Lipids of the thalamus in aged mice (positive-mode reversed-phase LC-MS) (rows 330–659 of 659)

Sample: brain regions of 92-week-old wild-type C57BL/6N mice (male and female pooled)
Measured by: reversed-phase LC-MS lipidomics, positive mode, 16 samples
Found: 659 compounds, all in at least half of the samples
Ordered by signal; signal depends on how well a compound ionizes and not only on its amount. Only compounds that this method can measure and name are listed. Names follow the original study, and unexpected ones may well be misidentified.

PC 38:4
PS 40:7
PE O-40:5 or PE P-40:4
PC P-40:7 or PC O-40:8
PE P-39:1 or PE O-39:2
PE O-35:2 or PE P-35:1
SM 18:2;O2/16:0
PC 14:0_14:0
LPC 15:0
PC 43:5
PC 14:0_16:1
TG 16:0_18:0_20:1
PC 39:5
SM 39:1;O2
LPE O-16:1 or LPE P-16:0
Cer 18:0;O2/18:0
PE P-18:0_24:5 or PE O-18:1_24:5
PC 32:2
CE 22:6
Cer 18:1;O2/21:0
Cer 18:2;O2/21:0
TG 18:0_18:1_18:1
PS 41:1
SHexCer 18:1;O2/20:0;O
PC 44:7
PC 60:6
PE 18:0_24:4
PE 42:9
PC 14:0_20:4
PC O-38:5 or PC P-38:4
Cer 34:1;O2
CAR 16:1
PE 40:3
PC 43:1
PC 24:1_18:2
PE 16:1_22:6
HexCer 18:0;O2/22:1
TG 16:0_22:6_22:6
PC 34:3
CAR 20:1
PI-Cer d38:4;O
DG 32:1
SHexCer 18:1;O2/22:1;O
SHexCer 18:0;O2/24:1
HexCer 18:1;O2/26:0
PE 22:0_18:1
HexCer 19:2;O2/24:0
LPC 20:0
DG 17:0_20:4
PC O-42:4 or PC P-42:3
LPC 18:2
PC 24:0_18:2
SHexCer 18:1;O2/18:0;O
Cer 40:1;O2
LPC 24:0
PS 42:10
TG O-56:13
Cer 18:1;O2/24:0
HexCer 18:0;O2/18:0
PC 43:4
PC 41:7
HexCer 18:1;O2/19:0
DG 20:0_20:4
DG 18:1_22:4
PE 42:5
DG 17:0_18:1
SM 32:1;O2
SM 18:0;O2/23:0
PC P-34:2 or PC O-34:3
PE O-40:8
SHexCer 18:1;O2/23:1
TG 16:0_18:1_18:2
SM 41:2;O2
PI 40:4
PI-Cer d40:0;O
PE 36:5
PC 37:5
PC 42:0
SM 34:1;O3
PC 14:0_22:6
PC 44:1
TG 18:0_18:1_18:2
TG 14:0_16:0_18:1
SM 36:3;O2
HexCer 17:1;O3/24:0;O
TG 16:0_16:1_18:1
PC 39:4
HexCer 18:0;O2/20:0
Cer 37:1;O2
TG 16:0_22:4_22:6
PE O-39:1 or PE P-39:0
TG 16:0_18:1_20:4
LPC 16:1
PE 37:1
SHexCer 18:1;O2/26:1
PS 42:6
HexCer d46:4
PC 32:3
PC 36:0
PC O-39:2 or PC P-39:1
PC 56:6
LPC 22:0
DG 23:0_18:1
TG 18:0_18:1_22:6
PC 37:6
PI 36:2
TG 16:0_18:0_20:4
Cer 18:1;O2/22:0
PC 32:0
PI 37:4
PC 15:0_18:2
LPE 16:1
LPC 20:1
PE O-34:0
SM 42:4;O2
PC 52:4
PC O-55:6 or PC P-55:5
LPE 20:0
PC 26:1_20:4
PC 60:7
PE 46:12
PE 38:7
PC 42:4
TG 16:0_20:4_22:6
SHexCer 18:0;O2/24:0
LPC 24:1
PG 38:6
TG 16:0_18:1_22:0
TG 15:0_18:2_18:2
PC O-38:0
PC 15:0_20:4
SHexCer d36:2
CAR 20:0
PC 37:3
BMP 18:1_22:6
PE 46:10
PC 54:5
TG 56:0
CE 20:4
LPC 22:1
LPE 22:1
PS 36:3
CAR 22:6
HexCer 41:2;O2
PE 36:0
PC 58:12
TG 18:0_18:1_20:4
PC 45:5
PS 42:4
CAR 12:0
PC 35:4
Sphinganine 20:0
TG 56:5
PC 35:3
PG 38:5
PC 41:3
TG 18:0_22:6_22:6
PC 52:6
PC 46:10
TG 18:0_18:0_22:6
TG 18:1_18:1_18:2
PC 39:7
DG 34:2
LPE 17:0
DG 18:1_26:1
SM 33:1;O2
TG 46:1
PI 38:3
PC 17:1_18:2
CAR 18:2
PE 41:7
TG 14:0_16:0_18:2
SM 40:4;O3
PC O-36:6 or PC P-36:5
TG 16:0_16:0_20:4
Cer 18:0;O2/24:1
PS 38:6
PC 29:0
LPC 19:0
PC O-38:1
PC O-40:5 or PC P-40:4
PC O-30:7 or PC P-30:6
LPC 23:0
PI 38:1
PE O-36:4 or PE P-36:3
LPC 22:4
PS 34:2
TG 44:0
PC 37:4
PC 54:7
Cer 18:0;O2/22:0
Cer 20:1;O2/24:1
CAR 17:0
TG 16:0_17:0_18:0
PI 40:7
TG 18:1_18:1_22:6
LPC O-18:2
PS 24:0_18:1
TG 58:1
LPE 20:3
Cer 18:1;O2/24:3
LPC O-16:1
LPE 18:2
TG 18:0_20:4_20:4
TG 18:0_18:0_20:4
PC 56:4
BMP 20:4_20:4
PI 40:8
TG 14:0_15:0_16:0
LPC 14:0
HexCer d44:2
PS 39:6
CAR 14:1
LPC O-18:1
PC 41:0
PC 44:8
LPC 26:0
TG 49:1
PC 44:6
PC O-42:2 or PC P-42:1
TG 18:1_18:1_22:0
PC 52:5
LPE 20:2
PC 58:10
LPC 24:6
PC 16:0_9:0;CHO
LPC 26:1
PC 46:7
TG 15:0_16:0_18:2
PC 56:7
TG 18:1_20:4_22:6
PI 36:5
TG 18:1_18:2_18:2
TG 16:0_18:2_18:2
PC 17:0
Cer 18:2;O2/24:0
TG 16:0_18:1_22:5
PC O-40:4 or PC P-40:3
TG 46:2
PE O-36:0
DG 16:0_22:6
LPE 24:4
SHexCer 18:1;O2/16:0
PC 46:12
LPC 20:3/0:0
TG 53:1
TG 16:0_17:0_18:1
PC 45:7
PC 56:10
PC 43:0
TG 16:0_18:2_22:6
TG 14:0_16:1_20:4
PC 22:0_20:3
CAR 22:4
PC 28:4_28:4
TG 18:1_18:2_22:6
PC 35:5
TG 16:0_18:1_22:4
PC 60:12
TG 42:0
PC 43:6
LPE 24:6
PC O-29:6 or PC P-29:5
TG 18:1_18:1_24:0
PE O-32:0
TG 16:0_18:2_20:5
PE 23:1
PC 44:0
TG 44:1
PC P-36:5 or PC O-36:6
CL 34:1_36:2
PS 44:9
PC 46:1
TG 18:1_18:1_22:4
TG 18:1_22:6_22:6
PC 44:9
LPC O-18:0
PE P-18:0_22:0 or PE O-18:1_22:0
PC O-44:5 or PC P-44:4
TG 18:1_18:2_18:3
PC 46:2
TG 47:0
PC O-31:6 or PC P-31:5
PE O-38:0
PS 42:5
PC 46:4
LPE 24:5
CE 18:4
CE 18:1
PC 40:8
Sphinganine 24:0
TG 18:0_18:1_20:3
Cer 18:0;O2/23:0
CAR 15:2
TG 40:0
TG 8:0_12:0_12:0
LPC 20:2
TG 48:3
LPE 22:3
LPE 22:2
TG 18:1_18:2_22:0
DG 18:2_18:2
LPE 26:6
Cer 18:0;O2/24:0
HexCer 18:0;O2/26:1
PC O-25:6 or PC P-25:5
CL 32:0_36:2
TG 15:0_16:1_18:2
Cer 18:1;O2/26:0
TG 56:4
TG 16:0_18:2_20:4
Sphinganine 25:0
PC 48:1
TG 18:0_18:1_20:1
CAR 10:0
TG 52:5
TG 17:0_18:1_18:1
PC 58:11
TG 16:0_18:2_18:3
TG 51:3
TG 50:3
TG 44:2
CE 20:5
TG 42:1
TG 58:4
LPE 21:0
TG 36:0
TG 40:1
PC 40:4
CE 18:2